# Proteins in conditioned medium of rat liver sinusoidal endothelial cells after 24 h culture [1-355 of 1421]

Liver sinusoidal endothelial cells from male Sprague Dawley rats were cultured on type I collagen in serum-free DMEM with insulin-transferrin-selenium supplement at low oxygen. After 24 h without treatment the medium was filtered to remove debris, concentrated on a 3 kDa cut-off membrane and washed. Such supernatants contain truly secreted proteins as well as material released from damaged or dying cells.

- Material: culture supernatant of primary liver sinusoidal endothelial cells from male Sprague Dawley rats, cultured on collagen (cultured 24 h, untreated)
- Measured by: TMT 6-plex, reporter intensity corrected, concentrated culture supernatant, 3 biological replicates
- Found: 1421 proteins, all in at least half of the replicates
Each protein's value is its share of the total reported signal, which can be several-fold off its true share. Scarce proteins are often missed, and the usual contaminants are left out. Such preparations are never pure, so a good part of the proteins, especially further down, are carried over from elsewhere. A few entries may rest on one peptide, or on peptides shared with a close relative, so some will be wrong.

| rank | symbol | description | abundance (ppm) | detected in |
| --- | --- | --- | --- | --- |
| 1 | Serpine1 | Plasminogen activator inhibitor 1 | 13000 | 3/3 |
| 2 | Mmp3 | Stromelysin-1 | 13000 | 3/3 |
| 3 | Msn | Moesin | 12000 | 3/3 |
| 4 | P4hb | Protein disulfide-isomerase | 12000 | 3/3 |
| 5 | Mrc1 | Mannose receptor, C type 1 | 12000 | 3/3 |
| 6 | Sptan1 | Spectrin alpha chain, non-erythrocytic 1 | 12000 | 3/3 |
| 7 | Hspa8 | Heat shock cognate 71 kDa protein | 9700 | 3/3 |
| 8 | Actb | Actin, cytoplasmic 1 | 9700 | 3/3 |
| 9 | Tpm3 | Tropomyosin alpha-3 chain | 9100 | 3/3 |
| 10 | Calr | Calreticulin | 9000 | 3/3 |
| 11 | Gda | Guanine deaminase | 8800 | 3/3 |
| 12 | Hspa5 | Endoplasmic reticulum chaperone BiP | 8500 | 3/3 |
| 13 | H4c2 | Histone H4 | 8300 | 3/3 |
| 14 | Hsp90ab1 | Heat shock protein HSP 90-beta | 8200 | 3/3 |
| 15 | Pdia3 | Protein disulfide-isomerase A3 | 8200 | 3/3 |
| 16 | Eno1 | Alpha-enolase | 8000 | 3/3 |
| 17 | Vcl | Vinculin | 8000 | 3/3 |
| 18 | Ap1b1 | AP-1 complex subunit beta-1 | 7500 | 3/3 |
| 19 | Glud1 | Glutamate dehydrogenase 1, mitochondrial | 7500 | 3/3 |
| 20 | Ppia | Peptidyl-prolyl cis-trans isomerase A | 7300 | 3/3 |
| 21 | Vim | Vimentin | 7100 | 3/3 |
| 22 | Hsp90b1 | Endoplasmin | 7000 | 3/3 |
| 23 | Ctsl | Procathepsin L | 6900 | 3/3 |
| 24 | Psap | Prosaposin | 6800 | 3/3 |
| 25 | Got2 | Aspartate aminotransferase, mitochondrial | 6700 | 3/3 |
| 26 | Ywhae | 14-3-3 protein epsilon | 6600 | 3/3 |
| 27 | Cfl1 | Cofilin-1 | 6300 | 3/3 |
| 28 | Sptbn1 | Spectrin beta chain | 6300 | 3/3 |
| 29 | Rps27a/Uba52/Ubb/… | Ubiquitin-ribosomal protein eS31 fusion protein | 6200 | 3/3 |
| 30 | Lmnb1 | Lamin-B1 | 6100 | 3/3 |
| 31 | Thbs1 | Thrombospondin 1 | 6100 | 3/3 |
| 32 | Tln1 | RCG55135, isoform CRA_b | 5800 | 3/3 |
| 33 | Tpm4 | Tropomyosin alpha-4 chain | 5700 | 3/3 |
| 34 | Flnb | Filamin B | 5700 | 3/3 |
| 35 | Actn4 | Alpha-actinin-4 | 5600 | 3/3 |
| 36 | Ldha | L-lactate dehydrogenase A chain | 5500 | 3/3 |
| 37 | Ywhaz | 14-3-3 protein zeta/delta | 5500 | 3/3 |
| 38 | Aldoa | Fructose-bisphosphate aldolase A | 5500 | 3/3 |
| 39 | B2m | Beta-2-microglobulin | 5500 | 3/3 |
| 40 | Hist1h2bk | Histone H2B type 1 | 5400 | 3/3 |
| 41 | Txn | Thioredoxin | 5300 | 3/3 |
| 42 | Ap2a2 | AP-2 complex subunit alpha-2 | 5300 | 3/3 |
| 43 | Eef1a1 | Elongation factor 1-alpha 1 | 5200 | 3/3 |
| 44 | Pgm2 | Pgm2 protein | 5200 | 3/3 |
| 45 | Myh9 | Myosin-9 | 5000 | 3/3 |
| 46 | Gstp1 | Glutathione S-transferase P | 5000 | 3/3 |
| 47 | Gdi2 | Rab GDP dissociation inhibitor beta | 5000 | 3/3 |
| 48 | Rrbp1 | Ribosome-binding protein 1 | 5000 | 3/3 |
| 49 | Mdh2 | Malate dehydrogenase, mitochondrial | 5000 | 3/3 |
| 50 | Pnp | Purine nucleoside phosphorylase | 4900 | 3/3 |
| 51 | Ehd3 | EH domain-containing protein 3 | 4900 | 3/3 |
| 52 | Tkt | Transketolase | 4800 | 3/3 |
| 53 | Prdx1 | Peroxiredoxin-1 | 4700 | 3/3 |
| 54 | Ccl2 | C-C motif chemokine 2 | 4500 | 3/3 |
| 55 | Fabp4 | Fatty acid-binding protein, adipocyte | 4400 | 3/3 |
| 56 | Gsta3 | Glutathione S-transferase alpha-3 | 4400 | 3/3 |
| 57 | Bhmt | Betaine--homocysteine S-methyltransferase 1 | 4400 | 3/3 |
| 58 | Grn | Granulin, isoform CRA_c | 4300 | 3/3 |
| 59 | Tagln2 | Transgelin-2 | 4300 | 3/3 |
| 60 | Cat | Catalase | 4300 | 3/3 |
| 61 | Otc | Ornithine transcarbamylase, mitochondrial | 4200 | 3/3 |
| 62 | Serpinb9 |  | 4200 | 3/3 |
| 63 | Eef2 | Elongation factor 2 | 4100 | 3/3 |
| 64 | Vcp | Transitional endoplasmic reticulum ATPase | 3900 | 3/3 |
| 65 | Cdh5 | Cadherin 5 | 3900 | 3/3 |
| 66 | Lyve1 | Extracellular link domain-containing 1 (Predicted) | 3900 | 3/3 |
| 67 | Pdia4 | Protein disulfide-isomerase A4 | 3700 | 3/3 |
| 68 | Lta4h | Leukotriene A-4 hydrolase | 3700 | 3/3 |
| 69 | Fabp1 | Fatty acid-binding protein, liver | 3700 | 3/3 |
| 70 | Akr1b1 | Aldo-keto reductase family 1 member B1 | 3600 | 3/3 |
| 71 | Ecm1 | Extracellular matrix protein 1 | 3600 | 3/3 |
| 72 | Mmp13 | Collagenase 3 | 3500 | 3/3 |
| 73 | Nucb1 | Nucleobindin-1 | 3500 | 3/3 |
| 74 | Sparc | SPARC | 3500 | 3/3 |
| 75 | Prdx6 | Peroxiredoxin-6 | 3400 | 3/3 |
| 76 | Calm2 | Calmodulin-2 | 3400 | 3/3 |
| 77 | H4f3 | H1.3 linker histone, cluster member | 3400 | 3/3 |
| 78 | Xdh | Xanthine dehydrogenase/oxidase | 3300 | 3/3 |
| 79 | Lmna | Prelamin-A/C | 3300 | 3/3 |
| 80 | P16391 | RT1 class I histocompatibility antigen, AA alpha chain | 3200 | 3/3 |
| 81 | Hspd1 | 60 kDa heat shock protein, mitochondrial | 3200 | 3/3 |
| 82 | Hsp90aa1 | Heat shock protein HSP 90-alpha | 3100 | 3/3 |
| 83 | Ap2m1 | AP-2 complex subunit mu | 3000 | 3/3 |
| 84 | Flna | Filamin A | 2900 | 3/3 |
| 85 | Arhgdia | Rho GDP-dissociation inhibitor 1 | 2900 | 3/3 |
| 86 | Gpi | Glucose-6-phosphate isomerase | 2900 | 3/3 |
| 87 | P02761 | Major urinary protein | 2900 | 3/3 |
| 88 | Ftl1/Ripor2 | Ferritin light chain 1 | 2800 | 3/3 |
| 89 | Tpi1 | Triosephosphate isomerase | 2800 | 3/3 |
| 90 | Nid1 | Nidogen-1 | 2800 | 3/3 |
| 91 | Ctsb | Cathepsin B | 2800 | 3/3 |
| 92 | Ppib | Peptidyl-prolyl cis-trans isomerase B | 2700 | 3/3 |
| 93 | Sod1 | Superoxide dismutase [Cu-Zn] | 2700 | 3/3 |
| 94 | Igfbp7 | Insulin-like growth factor binding protein 7, isoform CRA_b | 2700 | 3/3 |
| 95 | Cltc | Clathrin heavy chain 1 | 2600 | 3/3 |
| 96 | Pdia6 | Protein disulfide-isomerase A6 | 2600 | 3/3 |
| 97 | Echs1 | Enoyl-CoA hydratase, mitochondrial | 2600 | 3/3 |
| 98 | Ncl | Nucleolin | 2600 | 3/3 |
| 99 | Cstb | Cystatin-B | 2600 | 3/3 |
| 100 | Mdh1 | Malate dehydrogenase, cytoplasmic | 2600 | 3/3 |
| 101 | Clta | Clathrin light chain A | 2600 | 3/3 |
| 102 | Cap1 | Adenylyl cyclase-associated protein 1 | 2500 | 3/3 |
| 103 | Hist2h3c2 | Histone H3 | 2500 | 3/3 |
| 104 | Aldob | Fructose-bisphosphate aldolase B | 2500 | 3/3 |
| 105 | Serpinb6a | Serine (Or cysteine) peptidase inhibitor, clade B, member 6a | 2500 | 3/3 |
| 106 | Cycs | Cytochrome c, somatic | 2500 | 3/3 |
| 107 | Cotl1 | Coactosin-like protein | 2500 | 3/3 |
| 108 | Lcp1 | Lymphocyte cytosolic protein 1 | 2500 | 3/3 |
| 109 | H2afx | Histone H2A | 2400 | 3/3 |
| 110 | Fabp5 | Fatty acid-binding protein 5 | 2400 | 3/3 |
| 111 | Anp32a | Acidic leucine-rich nuclear phosphoprotein 32 family member A | 2400 | 3/3 |
| 112 | Snx2 | Sorting nexin 2 | 2300 | 3/3 |
| 113 | Pebp1 | Phosphatidylethanolamine-binding protein 1 | 2300 | 3/3 |
| 114 | Hspe1 | 10 kDa heat shock protein, mitochondrial | 2300 | 3/3 |
| 115 | Dpp4 | Dipeptidyl peptidase 4 | 2300 | 3/3 |
| 116 | Actr3 | Actin-related protein 3 | 2200 | 3/3 |
| 117 | Col1a1 | Collagen alpha-1(I) chain | 2200 | 3/3 |
| 118 | Cxcl1 | Growth-regulated alpha protein | 2200 | 3/3 |
| 119 | Cald1 | Non-muscle caldesmon | 2100 | 3/3 |
| 120 | Taldo1 | Transaldolase | 2100 | 3/3 |
| 121 | Psme1 | Proteasome activator complex subunit 1 | 2100 | 3/3 |
| 122 | Snx5 | Sorting nexin-5 | 2100 | 3/3 |
| 123 | Tuba1b/Tuba4a | Tubulin alpha-1B chain | 2000 | 3/3 |
| 124 | Lasp1 | LIM and SH3 domain protein 1 | 2000 | 3/3 |
| 125 | Pkm | Pyruvate kinase PKM | 2000 | 3/3 |
| 126 | Prkcsh | Protein kinase C substrate 80K-H | 2000 | 3/3 |
| 127 | Dmgdh | Dimethylglycine dehydrogenase, mitochondrial | 1900 | 3/3 |
| 128 | Map4 | Microtubule-associated protein 4 | 1900 | 3/3 |
| 129 | C1r | C1r protein | 1900 | 3/3 |
| 130 | Pgk1 | Phosphoglycerate kinase 1 | 1900 | 3/3 |
| 131 | Wdr1 | WD repeat-containing protein 1 | 1900 | 3/3 |
| 132 | Crip2 | Cysteine-rich protein 2 | 1800 | 3/3 |
| 133 | Dbi | Acyl-CoA-binding protein | 1800 | 3/3 |
| 134 | Hadh | Hydroxyacyl-coenzyme A dehydrogenase, mitochondrial | 1800 | 3/3 |
| 135 | Mmp9 | Matrix metalloproteinase-9 | 1800 | 3/3 |
| 136 | Tpt1 | Translationally-controlled tumor protein | 1800 | 3/3 |
| 137 | Dld | Dihydrolipoyl dehydrogenase, mitochondrial | 1700 | 3/3 |
| 138 | Arpc2 | Actin-related protein 2/3 complex subunit 2 | 1700 | 3/3 |
| 139 | Sod2 | Superoxide dismutase [Mn], mitochondrial | 1700 | 3/3 |
| 140 | Tcn2 | Transcobalamin-2 | 1700 | 3/3 |
| 141 | Hnrnpa2b1 | Heterogeneous nuclear ribonucleoproteins A2/B1 | 1700 | 3/3 |
| 142 | Lap3 | Cytosol aminopeptidase | 1700 | 3/3 |
| 143 | Ca3 | Carbonic anhydrase 3 | 1700 | 3/3 |
| 144 | Akr1a1 | Aldo-keto reductase family 1 member A1 | 1700 | 3/3 |
| 145 | Aprt | Adenine phosphoribosyltransferase | 1600 | 3/3 |
| 146 | Pdlim1 | PDZ and LIM domain protein 1 | 1600 | 3/3 |
| 147 | Fstl1 | Follistatin-related protein 1 | 1600 | 3/3 |
| 148 | Marcks | Myristoylated alanine-rich C-kinase substrate | 1600 | 3/3 |
| 149 | Rida | 2-iminobutanoate/2-iminopropanoate deaminase | 1600 | 3/3 |
| 150 | Ak2 | Adenylate kinase 2, mitochondrial | 1600 | 3/3 |
| 151 | Hprt1 | Hypoxanthine-guanine phosphoribosyltransferase | 1600 | 3/3 |
| 152 | Manf | Mesencephalic astrocyte-derived neurotrophic factor | 1600 | 3/3 |
| 153 | Serping1 | Plasma protease C1 inhibitor | 1500 | 3/3 |
| 154 | Ywhag | 14-3-3 protein gamma | 1500 | 3/3 |
| 155 | Ywhaq | 14-3-3 protein theta | 1500 | 3/3 |
| 156 | Ptma | Prothymosin alpha | 1500 | 3/3 |
| 157 | Cd5l | CD5 antigen-like | 1500 | 3/3 |
| 158 | Apoe | Apolipoprotein E | 1500 | 3/3 |
| 159 | Myl12b | Myosin regulatory light chain 12B | 1500 | 3/3 |
| 160 | Ada | Adenosine deaminase | 1500 | 3/3 |
| 161 | H1-4 | Histone H1.4 | 1400 | 3/3 |
| 162 | Acaa2 | 3-ketoacyl-CoA thiolase, mitochondrial | 1400 | 3/3 |
| 163 | Hnrnpk | Heterogeneous nuclear ribonucleoprotein K | 1400 | 3/3 |
| 164 | Pgam1 | Phosphoglycerate mutase 1 | 1400 | 3/3 |
| 165 | Cxcl2 | C-X-C motif chemokine 2 | 1400 | 3/3 |
| 166 | Adamts4 | A disintegrin and metalloproteinase with thrombospondin motifs 4 | 1400 | 3/3 |
| 167 | Hspa4 | Heat shock 70 kDa protein 4 | 1400 | 3/3 |
| 168 | Ldhb | L-lactate dehydrogenase B chain | 1300 | 3/3 |
| 169 | Myl6 | Myosin light polypeptide 6 | 1300 | 3/3 |
| 170 | Stab2 | Stabilin-2 | 1300 | 3/3 |
| 171 | Dpysl2 | Dihydropyrimidinase-related protein 2 | 1300 | 3/3 |
| 172 | Capzb | F-actin-capping protein subunit beta | 1300 | 3/3 |
| 173 | Dstn | Destrin | 1300 | 3/3 |
| 174 | Ptms | Parathymosin | 1300 | 3/3 |
| 175 | Prdx2 | Peroxiredoxin-2 | 1300 | 3/3 |
| 176 | Park7 | Parkinson disease protein 7 homolog | 1300 | 3/3 |
| 177 | Acadl | Long-chain specific acyl-CoA dehydrogenase, mitochondrial | 1300 | 3/3 |
| 178 | Hmgb1 | High mobility group protein B1 | 1300 | 3/3 |
| 179 | Rab11b/Rab11a | Ras-related protein Rab-11B | 1200 | 3/3 |
| 180 | Pygl | Glycogen phosphorylase, liver form | 1200 | 3/3 |
| 181 | Epb41l2 | Erythrocyte membrane protein band 4.1-like 2 | 1200 | 3/3 |
| 182 | Fermt3 | Fermitin family member 3 | 1200 | 3/3 |
| 183 | Tgm2 | Protein-glutamine gamma-glutamyltransferase 2 | 1200 | 3/3 |
| 184 | Pecam1 | Platelet endothelial cell adhesion molecule | 1200 | 3/3 |
| 185 | LOC100360316 | High mobility group nucleosomal binding domain 2 | 1200 | 3/3 |
| 186 | Blvrb | Biliverdin reductase B | 1200 | 3/3 |
| 187 | Gapdh | Glyceraldehyde-3-phosphate dehydrogenase | 1200 | 3/3 |
| 188 | Nampt | Nicotinamide phosphoribosyltransferase | 1200 | 3/3 |
| 189 | Clic4 | Chloride intracellular channel protein 4 | 1200 | 3/3 |
| 190 | Nme2 | Nucleoside diphosphate kinase B | 1200 | 3/3 |
| 191 | Hoga1 | 4-hydroxy-2-oxoglutarate aldolase 1 | 1200 | 3/3 |
| 192 | Gbp2 | Guanylate-binding protein 2 | 1100 | 3/3 |
| 193 | Gdi1 | Rab GDP dissociation inhibitor alpha | 1100 | 3/3 |
| 194 | Stip1 | Stress-induced-phosphoprotein 1 | 1100 | 3/3 |
| 195 | Serpina3n | Serine protease inhibitor A3N | 1100 | 3/3 |
| 196 | Prdx5 | Peroxiredoxin-5, mitochondrial | 1100 | 3/3 |
| 197 | Ckb | Creatine kinase B-type | 1100 | 3/3 |
| 198 | Ywhah | 14-3-3 protein eta | 1100 | 3/3 |
| 199 | Septin7 | Septin-7 | 1100 | 3/3 |
| 200 | Clic1 | Chloride intracellular channel protein 1 | 1100 | 3/3 |
| 201 | Npc2 | NPC intracellular cholesterol transporter 2 | 1100 | 3/3 |
| 202 | Vat1 | Synaptic vesicle membrane protein VAT-1 homolog | 1100 | 3/3 |
| 203 | Mttp | Microsomal triglyceride transfer protein large subunit | 1100 | 3/3 |
| 204 | Acta1/Actc1/Actg2/… | Actin, alpha skeletal muscle | 1100 | 3/3 |
| 205 | Akr1b8 | Aldo-keto reductase family 1 member B10 | 1100 | 3/3 |
| 206 | Fh | Fumarate hydratase, mitochondrial | 1100 | 3/3 |
| 207 | Gstm1 | Glutathione S-transferase Mu 1 | 1000 | 3/3 |
| 208 | Npm1 | Nucleophosmin | 1000 | 3/3 |
| 209 | Cpq | Carboxypeptidase Q | 1000 | 3/3 |
| 210 | Arhgdib | Rho GDP dissociation inhibitor beta | 1000 | 3/3 |
| 211 | Pls3 | Plastin-3 | 1000 | 3/3 |
| 212 | Arpc4 | Actin-related protein 2/3 complex subunit 4 | 1000 | 3/3 |
| 213 | Cast | Calpastatin | 1000 | 3/3 |
| 214 | Kyat3 | Kynurenine--oxoglutarate transaminase 3 | 1000 | 3/3 |
| 215 | Mmp10 | Stromelysin-2 | 1000 | 2/3 |
| 216 | Ctsd | Cathepsin D | 1000 | 3/3 |
| 217 | Sh3bgrl | SH3 domain-binding glutamic acid-rich-like protein | 1000 | 3/3 |
| 218 | Ctnna1 | Catenin (Cadherin associated protein), alpha 1 | 1000 | 3/3 |
| 219 | Psma6 | Proteasome subunit alpha type-6 | 990 | 3/3 |
| 220 | Nit2 | Omega-amidase NIT2 | 990 | 3/3 |
| 221 | LOC298795 | Similar to 14-3-3 protein sigma | 980 | 3/3 |
| 222 | Ccl7 | C-C motif chemokine 7 | 980 | 3/3 |
| 223 | Psma1 | Proteasome subunit alpha type-1 | 980 | 3/3 |
| 224 | Hnrnpc | Heterogeneous nuclear ribonucleoprotein C | 970 | 3/3 |
| 225 | Lrg1 | Leucine-rich alpha-2-glycoprotein 1 | 970 | 3/3 |
| 226 | Eef1b2 | Elongation factor 1-beta | 960 | 3/3 |
| 227 | RT1-A1 | RT1 class I, A2 | 960 | 3/3 |
| 228 | Oit3 | Oncoprotein-induced transcript 3 protein | 960 | 3/3 |
| 229 | Ccl6 | C-C motif chemokine 6 | 950 | 3/3 |
| 230 | Cd163 | CD163 molecule | 950 | 3/3 |
| 231 | Psme2 | Proteasome activator complex subunit 2 | 930 | 3/3 |
| 232 | Rgn | Regucalcin | 930 | 3/3 |
| 233 | Septin11 | Septin-11 | 930 | 3/3 |
| 234 | Lgmn | Legumain | 920 | 3/3 |
| 235 | Psma7 | Proteasome subunit alpha type-7 | 920 | 3/3 |
| 236 | Idh1 | Isocitrate dehydrogenase [NADP] cytoplasmic | 920 | 3/3 |
| 237 | Cttn | Src substrate cortactin | 910 | 3/3 |
| 238 | Pitpna | Phosphatidylinositol transfer protein alpha isoform | 900 | 3/3 |
| 239 | Clec4f | C-type lectin domain family 4 member F | 900 | 3/3 |
| 240 | Esm1 | Endothelial cell-specific molecule 1 | 900 | 3/3 |
| 241 | Cfb | Complement factor B | 900 | 3/3 |
| 242 | Eif5a | Eukaryotic translation initiation factor 5A-1 | 890 | 3/3 |
| 243 | Tbca | Tubulin-specific chaperone A | 890 | 3/3 |
| 244 | Ywhab | 14-3-3 protein beta/alpha | 890 | 3/3 |
| 245 | Erp29 | Endoplasmic reticulum resident protein 29 | 880 | 3/3 |
| 246 | Coro1c | Coronin | 870 | 3/3 |
| 247 | Capg | Macrophage-capping protein | 870 | 3/3 |
| 248 | Hnrnpab | CArG-binding factor A | 870 | 3/3 |
| 249 | Tubb4b | Tubulin beta-4B chain | 850 | 3/3 |
| 250 | Stab1 | Stabilin 1 | 850 | 3/3 |
| 251 | Mif | Macrophage migration inhibitory factor | 850 | 3/3 |
| 252 | Glod4 | Glyoxalase domain-containing protein 4 | 840 | 3/3 |
| 253 | Gsta1 | Glutathione S-transferase alpha-1 | 840 | 3/3 |
| 254 | Psma3 | Proteasome subunit alpha type-3 | 840 | 3/3 |
| 255 | Actr2 | Actin-related protein 2 | 830 | 3/3 |
| 256 | Cltb | Clathrin light chain B | 830 | 3/3 |
| 257 | Blvra | Biliverdin reductase A | 830 | 3/3 |
| 258 | Ctla2a | Cytotoxic T lymphocyte-associated protein 2 alpha | 830 | 3/3 |
| 259 | Ube2n | Ubiquitin-conjugating enzyme E2 N | 820 | 3/3 |
| 260 | Psma5 | Proteasome subunit alpha type-5 | 820 | 3/3 |
| 261 | Adm | Pro-adrenomedullin | 820 | 3/3 |
| 262 | Fcgr2 | Low affinity immunoglobulin gamma Fc region receptor II | 820 | 3/3 |
| 263 | Vcam1 | Vascular cell adhesion protein 1 | 820 | 3/3 |
| 264 | Arpc1b | Actin-related protein 2/3 complex subunit 1B | 820 | 3/3 |
| 265 | Fth1 | Ferritin heavy chain | 810 | 3/3 |
| 266 | Amacr | Alpha-methylacyl-CoA racemase | 810 | 3/3 |
| 267 | Psma4 | Proteasome subunit alpha type-4 | 810 | 3/3 |
| 268 | Lima1 | LIM domain and actin-binding protein 1 | 810 | 3/3 |
| 269 | Fermt2 | Fermitin family homolog 2 (Drosophila) | 810 | 3/3 |
| 270 | Npl | N-acetylneuraminate lyase | 810 | 3/3 |
| 271 | Iah1 | Isoamyl acetate-hydrolyzing esterase 1 homolog | 800 | 3/3 |
| 272 | Cavin2 | Caveolae-associated protein 2 | 800 | 3/3 |
| 273 | Picalm | Phosphatidylinositol-binding clathrin assembly protein | 800 | 3/3 |
| 274 | Gm2a | GM2 ganglioside activator | 800 | 3/3 |
| 275 | Rad23b | UV excision repair protein RAD23 homolog B | 800 | 3/3 |
| 276 | Hspa1b/Hspa1a | Heat shock 70 kDa protein 1B | 790 | 3/3 |
| 277 | Csrp1 | Cysteine and glycine-rich protein 1 | 790 | 3/3 |
| 278 | Arpc5 | Actin-related protein 2/3 complex subunit 5 | 790 | 3/3 |
| 279 | Septin2 | Septin-2 | 790 | 3/3 |
| 280 | Aldh7a1 | Alpha-aminoadipic semialdehyde dehydrogenase | 780 | 3/3 |
| 281 | Efhd2 | EF-hand domain-containing protein D2 | 780 | 3/3 |
| 282 | Sh3bgrl3 | SH3 domain-binding glutamic acid-rich-like protein 3 | 770 | 3/3 |
| 283 | Eef1g | Elongation factor 1-gamma | 770 | 3/3 |
| 284 | Actn1 | Alpha-actinin-1 | 760 | 3/3 |
| 285 | Rbp1 | Retinol-binding protein 1 | 760 | 3/3 |
| 286 | Fkbp1a | Peptidyl-prolyl cis-trans isomerase FKBP1A | 750 | 3/3 |
| 287 | Got1 | Aspartate aminotransferase, cytoplasmic | 750 | 3/3 |
| 288 | Mtpn | Myotrophin | 740 | 3/3 |
| 289 | Sumo2 | Small ubiquitin-related modifier 2 | 730 | 3/3 |
| 290 | Serbp1 | SERPINE1 mRNA-binding protein 1 | 710 | 3/3 |
| 291 | Igfbp3 | Insulin-like growth factor-binding protein 3 | 690 | 3/3 |
| 292 | Tmsb4x | Thymosin beta-4 | 690 | 3/3 |
| 293 | Lama4 | Laminin subunit alpha 4 | 680 | 3/3 |
| 294 | Gmfb | Glia maturation factor beta | 680 | 3/3 |
| 295 | Hpd | 4-hydroxyphenylpyruvate dioxygenase | 680 | 3/3 |
| 296 | Icam2 | Intercellular adhesion molecule 2 | 670 | 3/3 |
| 297 | Ptbp1 | Polypyrimidine tract-binding protein 1 | 670 | 3/3 |
| 298 | Acox1 | Peroxisomal acyl-coenzyme A oxidase 1 | 670 | 3/3 |
| 299 | Cth | Cystathionine gamma-lyase | 670 | 3/3 |
| 300 | Eps15 | Epidermal growth factor receptor pathway substrate 15 | 660 | 3/3 |
| 301 | Arg1 | Arginase-1 | 660 | 3/3 |
| 302 | Il1rn | Interleukin-1 receptor antagonist protein | 660 | 3/3 |
| 303 | Il6 | Interleukin-6 | 660 | 3/3 |
| 304 | Mcam | Cell surface glycoprotein MUC18 | 650 | 3/3 |
| 305 | Tkfc | Triokinase/FMN cyclase | 650 | 3/3 |
| 306 | Fscn1 | Fascin | 650 | 3/3 |
| 307 | Pgm1 | Phosphoglucomutase-1 | 640 | 3/3 |
| 308 | Eci1 | Enoyl-CoA delta isomerase 1, mitochondrial | 640 | 3/3 |
| 309 | Atox1 | Copper transport protein ATOX1 | 640 | 3/3 |
| 310 | Msr1 | Macrophage scavenger receptor 1 | 640 | 3/3 |
| 311 | Cst3 | Cystatin-C | 640 | 3/3 |
| 312 | Atp5f1b | ATP synthase F(1) complex catalytic subunit beta, mitochondrial | 640 | 3/3 |
| 313 | Marcksl1 | MARCKS-related protein | 630 | 3/3 |
| 314 | Septin9 | Septin-9 | 630 | 2/3 |
| 315 | Nherf1 | Na(+)/H(+) exchange regulatory cofactor NHE-RF1 | 620 | 3/3 |
| 316 | Prdx4 | Peroxiredoxin-4 | 620 | 3/3 |
| 317 | Atp5pf | ATP synthase peripheral stalk subunit F6, mitochondrial | 620 | 3/3 |
| 318 | Hsd17b10 | 3-hydroxyacyl-CoA dehydrogenase type-2 | 620 | 3/3 |
| 319 | Pgd | 6-phosphogluconate dehydrogenase, decarboxylating | 620 | 3/3 |
| 320 | Snx3 | Sorting nexin-3 | 620 | 3/3 |
| 321 | Gsto1 | Glutathione S-transferase omega-1 | 610 | 3/3 |
| 322 | Uba1 | Ubiquitin-like modifier-activating enzyme 1 | 610 | 3/3 |
| 323 | Dnpep | Aspartyl aminopeptidase | 610 | 3/3 |
| 324 | Suox | Sulfite oxidase, mitochondrial | 610 | 3/3 |
| 325 | Arpc3 | Actin-related protein 2/3 complex subunit 3 | 610 | 3/3 |
| 326 | Rdx | Radixin | 610 | 3/3 |
| 327 | H2az1 | Histone H2A.Z | 600 | 3/3 |
| 328 | Dpysl3 | Dihydropyrimidinase-related protein 3 | 600 | 3/3 |
| 329 | Rab1A | Ras-related protein Rab-1A | 600 | 3/3 |
| 330 | Lgals3bp | Galectin-3-binding protein | 600 | 3/3 |
| 331 | Cdh2 | Cadherin-2 | 600 | 3/3 |
| 332 | Tmpo | Lamina-associated polypeptide 2, isoform beta | 600 | 3/3 |
| 333 | Adamts1 | A disintegrin and metalloproteinase with thrombospondin motifs 1 | 590 | 3/3 |
| 334 | Crk | Adapter molecule crk | 590 | 3/3 |
| 335 | Tie1 | Tie1 protein | 590 | 3/3 |
| 336 | Ap2b1 | AP-2 complex subunit beta | 590 | 3/3 |
| 337 | Cnbp | CCHC-type zinc finger nucleic acid binding protein | 590 | 3/3 |
| 338 | Aif1 | Allograft inflammatory factor 1 | 590 | 3/3 |
| 339 | Akap2 | A-kinase anchor protein 2 | 580 | 2/3 |
| 340 | Impa1 | Inositol monophosphatase 1 | 580 | 3/3 |
| 341 | Ap2s1 | AP-2 complex subunit sigma | 580 | 3/3 |
| 342 | Ctsc | Dipeptidyl peptidase 1 | 580 | 3/3 |
| 343 | Ech1 | Delta(3,5)-Delta(2,4)-dienoyl-CoA isomerase, mitochondrial | 570 | 3/3 |
| 344 | Eif4b | Eukaryotic translation initiation factor 4B | 570 | 3/3 |
| 345 | Ddx39b | Spliceosome RNA helicase Ddx39b | 570 | 3/3 |
| 346 | Cyb5a | Cytochrome b5 | 560 | 3/3 |
| 347 | Adh5 | Alcohol dehydrogenase class-3 | 560 | 3/3 |
| 348 | Hdgf | Hepatoma-derived growth factor | 560 | 3/3 |
| 349 | H1-5 | Histone H1.5 | 550 | 3/3 |
| 350 | Ccl3 | C-C motif chemokine 3 | 550 | 3/3 |
| 351 | Baat | Bile acid-CoA:amino acid N-acyltransferase | 550 | 3/3 |
| 352 | Lamc1 | Laminin subunit gamma 1 | 550 | 2/3 |
| 353 | Srsf1 | RCG34610, isoform CRA_c | 550 | 3/3 |
| 354 | Hcls1 | Hematopoietic cell-specific LYN substrate 1 | 550 | 3/3 |
| 355 | Rps12 | Small ribosomal subunit protein eS12 | 540 | 3/3 |

Secreted matrix and protease regulators such as plasminogen activator inhibitor 1, stromelysin-1 (MMP3) and thrombospondin 1 rank near the top. Many of the most abundant proteins are intracellular, including chaperones, cytoskeletal proteins, histones and glycolytic enzymes, so this is a mix of secretion and cell leakage rather than a clean secretome.